# Trappc9 – Trafficking protein particle complex subunit 9 in Mus musculus

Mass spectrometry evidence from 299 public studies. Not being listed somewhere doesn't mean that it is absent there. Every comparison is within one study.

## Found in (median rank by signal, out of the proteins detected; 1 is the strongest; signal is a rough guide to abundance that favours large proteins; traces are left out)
• blood myeloid cells — rank 340 of 6000 (1 study)
• NSC-34 cells — rank 860 of 6300 (1 study)
• cortical astrocytes — rank 1000 of 6500 (1 study)
• quadriceps muscle — rank 940 of 4200 (2 studies, 250 to 1600)
• thalamus — rank 1500 of 8800 (1 study)
• mini-oocytes — rank 1400 of 6000 (1 study)
• primary neurons — rank 2000 of 9200 (1 study)
• dentate gyrus — rank 1400 of 3800 (2 studies, 1000 to 1700)
• midbrain — rank 1600 of 5100 (1 study)
• glomeruli — rank 2200 of 9700 (1 study)
• N9 microglia — rank 1800 of 6300 (1 study)
• cortical GFP-negative cells — rank 1600 of 4700 (1 study)
• prefrontal cortex — rank 1800 of 5600 (4 studies, 1500 to 2100)
• brain — rank 2000 of 5800 (32 studies, middle half 1500 to 2700)
• reticulocytes — rank 1300 of 2500 (1 study)
• cerebral cortex — rank 2200 of 6500 (10 studies, middle half 1700 to 3000)
• colon epithelial cells — rank 2400 of 7300 (2 studies, 2200 to 2600)
• Neuro-2a cells — rank 2400 of 7200 (2 studies, 2300 to 2600)
• full-grown oocytes — rank 1900 of 4200 (1 study)
• cerebellum — rank 2400 of 6600 (5 studies, 1300 to 3500)
• cardiomyocytes — rank 2300 of 5800 (2 studies, 1600 to 2900)
• nucleus accumbens — rank 2200 of 5400 (1 study)
• heart left ventricle — rank 2200 of 5000 (3 studies, 2100 to 3300)
• subcutaneous adipose tissue — rank 2900 of 8700 (1 study)
• liver sinusoidal endothelial cells — rank 2500 of 6500 (1 study)
• podocytes — rank 2700 of 7400 (1 study)
• hypothalamus — rank 2500 of 6300 (5 studies, 1400 to 3400)
• lung neutrophils — rank 2000 of 4000 (2 studies, 1900 to 2100)
• hippocampal neurons — rank 2700 of 7300 (2 studies, 2600 to 2800)
• intestinal epithelial cells — rank 2700 of 7300 (1 study)
• cortical neurons (Mus musculus with West Nile virus) — rank 2200 of 4800 (1 study)
• mIMCD3 cells — rank 2400 of 5500 (1 study)
• hippocampus — rank 2200 of 4500 (29 studies, middle half 2000 to 2400)
• striatum — rank 2400 of 5700 (7 studies, 1100 to 2800)
• cortical neurons — rank 2600 of 6000 (5 studies, 2000 to 3800)
• sperm — rank 2300 of 4600 (2 studies, 2200 to 2300)
• spinal cord macrophages — rank 3100 of 8400 (1 study)
• MH22a cells — rank 2700 of 6300 (1 study)
• visceral adipose tissue — rank 3200 of 8700 (1 study)
• naive CD4+ T cells — rank 2200 of 4200 (2 studies, 2200 to 2300)
• embryo head — rank 3000 of 7400 (1 study)
• kidney tubules — rank 2800 of 6100 (2 studies, 2600 to 2900)
• cultured hippocampal neurons — rank 2400 of 4400 (1 study)
• forebrain — rank 3200 of 7600 (1 study)
• soleus muscle — rank 2600 of 4900 (4 studies, 2000 to 2800)
• preosteoclasts — rank 2800 of 5600 (1 study)
• C2C12 cells — rank 3200 of 7200 (1 study)
• B cells — rank 3100 of 7000 (2 studies, 2200 to 4000)
• induced regulatory T cells — rank 2300 of 3800 (1 study)
• Th17 cells — rank 3000 of 6000 (1 study)
• neural retina — rank 3000 of 6200 (2 studies)
• microglia — rank 3200 of 6700 (6 studies, 1400 to 4800)
• activated B cells — rank 3400 of 7800 (2 studies, 2200 to 4600)
• pancreatic islets — rank 3600 of 8400 (3 studies, 3500 to 3900)
• peritoneal macrophages — rank 3200 of 6800 (1 study)
• liver endothelial cells — rank 2500 of 4100 (1 study)
• astrocytes — rank 3300 of 6800 (2 studies, 2900 to 3600)
• MII oocytes — rank 2900 of 5200 (2 studies, 2700 to 3000)
• bone marrow neutrophils — rank 2500 of 4100 (2 studies, 2300 to 2700)
• kidney glomerulus — rank 3700 of 8800 (1 study)
• lymph node T cells — rank 3300 of 7000 (1 study)
• retina — rank 3100 of 6100 (5 studies, 1300 to 4000)
• skeletal muscle — rank 3100 of 6100 (2 studies, 2500 to 3800)
• peritoneal mast cells — rank 2800 of 4700 (1 study)
• muscle stem cells — rank 3400 of 6900 (1 study)
• colon epithelium (Mus musculus with Citrobacter rodentium) — rank 3300 of 6300 (1 study)
• diaphragm — rank 3200 of 6100 (1 study)
• nucleus pulposus — rank 2700 of 4300 (1 study)
• cortex — rank 2700 of 4200 (1 study)
• alveolar macrophages — rank 2600 of 4000 (1 study)
• bone marrow — rank 3600 of 7600 (2 studies, 3300 to 3900)
• stomach — rank 3700 of 7700 (3 studies, 1700 to 5700)
• heart — rank 3000 of 5200 (6 studies, 2600 to 3600)
• late 1-cell embryo — rank 3100 of 5200 (2 studies)
• calvaria — rank 2900 of 4600 (1 study)
• late 2-cell embryo — rank 3100 of 5200 (2 studies, 2900 to 3200)
• lung — rank 3800 of 7900 (7 studies, 1800 to 5400)
• left ventricle — rank 3000 of 4800 (3 studies, 2800 to 3100)
• right ventricle — rank 3000 of 4800 (2 studies, 2900 to 3100)
• distal colon — rank 3300 of 6000 (1 study)
• CD4+ T cells — rank 3700 of 7200 (4 studies, 2300 to 5000)
• pancreas — rank 3600 of 7000 (3 studies, 1300 to 4300)
• ileum — rank 3400 of 6100 (1 study)
• thoracic aorta — rank 3900 of 7900 (1 study)
• IMG microglial cells — rank 3900 of 7700 (2 studies, 3000 to 4800)
• kidney — rank 3600 of 6700 (11 studies, middle half 3300 to 3900)
• tenocytes — rank 3500 of 6200 (1 study)
• Th2 cells — rank 3800 of 7200 (2 studies, 3500 to 4000)
• RAW264.7 cells — rank 3100 of 4900 (1 study)
• CD8+ T cells — rank 3700 of 6800 (6 studies, 3000 to 4500)
• bone marrow-derived macrophages — rank 3500 of 6200 (5 studies, 2200 to 4000)
• T cells — rank 3400 of 5700 (2 studies, 2600 to 4200)
• testis — rank 4000 of 7800 (4 studies, 3200 to 5900)
• large intestine — rank 3800 of 7300 (1 study)
• activated CD4+ T cells — rank 3000 of 4400 (1 study)
• cultured microglia — rank 3800 of 7000 (1 study)
• MIN6 cells — rank 4100 of 8300 (1 study)
• B16 cells — rank 3400 of 5600 (1 study)
• LLC cells — rank 3400 of 5500 (1 study)
• naive CD8+ T cells — rank 3200 of 4700 (2 studies, 2800 to 3500)
• hepatoma cells — rank 4300 of 8600 (1 study)
• proximal colon — rank 3600 of 5900 (1 study)
• intestine — rank 3100 of 4500 (1 study)
• brown adipose tissue — rank 3700 of 6100 (3 studies, 2600 to 3700)
• adipose tissue — rank 3800 of 6500 (1 study)
• embryonic fibroblasts — rank 4100 of 7700 (7 studies, 2800 to 5300)
• splenic red pulp macrophages — rank 3800 of 6400 (1 study)
• natural killer cells — rank 3200 of 4600 (1 study)
• NIH-3T3 cells — rank 3900 of 6800 (1 study)
• lung fibroblasts — rank 4000 of 7100 (1 study)
• spinal cord stem cell cultures — rank 3400 of 4900 (1 study)
• peritoneal exudate cells — rank 3300 of 4700 (1 study)
• left atrium — rank 3500 of 5300 (2 studies, 3300 to 3800)
• paw skin — rank 4100 of 6900 (2 studies, 3900 to 4200)
• spleen — rank 4500 of 8300 (5 studies, 3300 to 5100)
• activated splenocytes — rank 3500 of 5000 (1 study)
• gonadal adipose tissue — rank 4000 of 6400 (1 study)
• dorsal root ganglion — rank 4400 of 7900 (3 studies, 3200 to 4400)
• subcutaneous white adipose tissue — rank 3900 of 6100 (3 studies, 2900 to 4200)
• forearm bone — rank 4000 of 6400 (1 study)
• brain endothelial cells — rank 4300 of 7200 (1 study)
• gonadal white adipocytes — rank 4400 of 7600 (1 study)
• femur — rank 4000 of 6200 (1 study)
• small intestine — rank 3900 of 6000 (2 studies, 3300 to 4600)
• pancreatic cancer cells — rank 4400 of 7100 (1 study)
• B16-F10 cells — rank 4500 of 7400 (1 study)
• round spermatids — rank 4400 of 7000 (1 study)
• AML cells — rank 3900 of 5600 (1 study)
• liver — rank 4400 of 7100 (15 studies, middle half 3100 to 4900)
• embryonic stem cells — rank 4000 of 5700 (3 studies, 3000 to 5500)
• sciatic nerve — rank 4500 of 7000 (3 studies, 4200 to 4700)
• γδT17 cells — rank 4200 of 6100 (1 study)
• cytotoxic T cells — rank 4400 of 6700 (2 studies, 4200 to 4600)
• colon — rank 4900 of 8200 (4 studies, 2700 to 5100)
• thymus — rank 4800 of 7900 (2 studies, 4300 to 5400)
• fibroblasts — rank 5000 of 7900 (1 study)
• blood progenitor cells — rank 5200 of 8300 (1 study)
• Hepa 1-6 cells — rank 5300 of 7800 (1 study)
• BV-2 cells — rank 5600 of 8100 (1 study)

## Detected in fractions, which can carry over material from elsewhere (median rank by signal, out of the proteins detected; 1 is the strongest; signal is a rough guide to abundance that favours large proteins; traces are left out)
• brain, membranes — rank 830 of 4300 (2 studies, 760 to 900)
• cerebral cortex, synaptoneurosomes — rank 1300 of 8600 (1 study)
• retina, membranes — rank 1000 of 4200 (1 study)
• heart left ventricle, soluble fraction — rank 1500 of 5500 (1 study)
• cerebral cortex, synaptosomes — rank 1900 of 8100 (1 study)
• hippocampus, synaptosomes — rank 2200 of 8100 (1 study)
• hippocampus, cytosol — rank 2200 of 7800 (1 study)
• bone marrow, cytoplasm — rank 2300 of 8000 (1 study)
• cerebral cortex, cytosol — rank 2300 of 8200 (1 study)

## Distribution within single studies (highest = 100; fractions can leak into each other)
• brain 100, kidney 52, liver 34
• cultured microglia 100, microglia 41, BV-2 cells 25
• brain 100, kidney 55, liver 37
• brain 100, spleen 62, bone marrow 62, small intestine 54, down to liver 22

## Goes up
• DSS colitis day 80 vs healthy, in decellularized extracellular matrix of colon from mice: 2.8x (n=5)
• C. rodentium-attached vs non-attached cells, wild-type infection at 6 dpi, in EpCAM+ colonic epithelial cells sorted from distal colon of C57BL/6 mice: 1.3x (n=3)
• Pam3CSK4 (100 ng/mL, 6 h) vs untreated, in immortalized bone-marrow-derived macrophages from mice: 4x (n=3)
• 30% caloric restriction vs ad libitum feeding, both with vehicle, in kidney of adult male C57Bl6 mice: quantified only in restriction + vehicle (n=5)
• 4F mini-oocytes (day 21) vs in vivo fully grown oocytes, in oocyte-like cells (mini-oocytes) induced in culture from mouse embryonic stem cells vs fully grown oocytes collected from ovaries of mice: 2.1x (n=3)
• 8F mini-oocytes (day 21) vs in vivo fully grown oocytes, in oocyte-like cells (mini-oocytes) induced in culture from mouse embryonic stem cells vs fully grown oocytes collected from ovaries of mice: 1.8x (n=3)
• beta-cell Vps41 knockout vs floxed control, in pancreatic islets of female mice: 1.5x (n=3)

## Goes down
• heterozygous Chchd10 mutant knock-in vs wild type, in heart tissue of mice: 1.3x (n=4)
• wild-type Citrobacter rodentium infection vs uninfected, in intestinal epithelial cells isolated from the colon of mice: 1.3x (n=2)

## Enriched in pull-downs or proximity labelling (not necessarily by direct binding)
• astrocyte TurboID endfoot pull-down vs tdTomato control pull-down, both PBS-injected, in streptavidin pull-downs of biotinylated proteins from isolated cortical blood vessels of adult mice with astrocyte-specific AAV expression: quantified only in TurboID PBS (n=3)
• astrocyte TurboID endfoot pull-down vs tdTomato control pull-down, both LPS-injected, in streptavidin pull-downs of biotinylated proteins from isolated cortical blood vessels of adult mice with astrocyte-specific AAV expression: quantified only in TurboID LPS (n=3)

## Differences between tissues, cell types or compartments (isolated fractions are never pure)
• cerebellum vs hippocampus, males, in Mus musculus synaptic membranes: 1.9x lower (n=4)
• dorsal spinal cord vs dorsal root ganglia, in Mus musculus: 1.6x higher (n=6)
• kidney vs brain, in Mus musculus: 1.9x lower (n=2)
• kidney vs brain, in Mus musculus: 1.8x lower (n=2)
• kidney vs liver, ZT10, in Mus musculus nuclear extract: 3x higher (n=3)
• liver vs brain, in Mus musculus: 2.9x lower (n=2)
• liver vs brain, in Mus musculus: 2.7x lower (n=2)
• TIS vs parental cell lysate, in Mus musculus T-cell blasts: 4.9x higher (n=3)

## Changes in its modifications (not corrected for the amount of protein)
• S834 phosphorylation (Q3U0M1): high KCl (56 mM, 5 min) vs low KCl (5.6 mM, 5 min), in cultured hippocampal neurons from mouse embryos (DIV21): 1.3x lower (n=4)
• S834 phosphorylation (Q3U0M1): pilocarpine-induced status epilepticus vs mock treatment, both 24 h after, diazepam given to both, in hippocampus of adult male C57BL/6N mice: 1.3x higher (n=4)
• S840 phosphorylation (Q3U0M1): pilocarpine-induced status epilepticus vs mock treatment, both 24 h after, diazepam given to both, in hippocampus of adult male C57BL/6N mice: 1.7x lower (n=4)
• S843 phosphorylation (Q3U0M1): pilocarpine-induced status epilepticus vs mock treatment, both 24 h after, diazepam given to both, in hippocampus of adult male C57BL/6N mice: 1.4x lower (n=4)
• S953 phosphorylation (Q3U0M1): BCNU and auranofin (2 h) vs untreated, both without insulin, in 3T3-L1 adipocytes differentiated in culture from fibroblasts: 2.5x higher (n=4)
• S953 phosphorylation (Q3U0M1): BCNU and auranofin (2 h) vs untreated, both stimulated with insulin, in 3T3-L1 adipocytes differentiated in culture from fibroblasts: 1.9x higher (n=4)
• S953 phosphorylation (Q3U0M1): insulin stimulation vs no insulin, both untreated, in 3T3-L1 adipocytes differentiated in culture from fibroblasts: 2.1x higher (n=4)
• S953 phosphorylation (Q3U0M1): insulin (100 nM, 10 min) vs no insulin, in dexamethasone-treated cells, in mouse 3T3-L1 adipocytes differentiated in culture: 1.5x higher (n=4)
• S953 phosphorylation (Q3U0M1): insulin (100 nM, 10 min) vs no insulin, in MPQ-treated cells, in mouse 3T3-L1 adipocytes differentiated in culture: 1.7x higher (n=4)
• S953 phosphorylation (Q3U0M1): chronic insulin vs untreated, both insulin-stimulated, in mouse 3T3-L1 adipocytes differentiated in culture: 2.5x lower (n=4)
• S953 phosphorylation (Q3U0M1): ruxolitinib and EPO vs EPO alone, wild-type JAK2, in mouse Ba/F3 pro-B cells expressing JAK2: 1.9x lower (n=4)
• S953 phosphorylation (Q3U0M1): AgRP neuron-activating transgene vs control genotype, both with intact Npy, 4 h stimulation, in liver of mice: 1.9x higher (n=6)
• S953 phosphorylation (Q3U0M1): p38a deletion (4-hydroxytamoxifen) vs ethanol vehicle, in mouse mammary tumour cells with a conditional p38a (Mapk14) allele, SILAC-labelled cultures, phosphopeptide-enriched: 1.6x higher (n=7)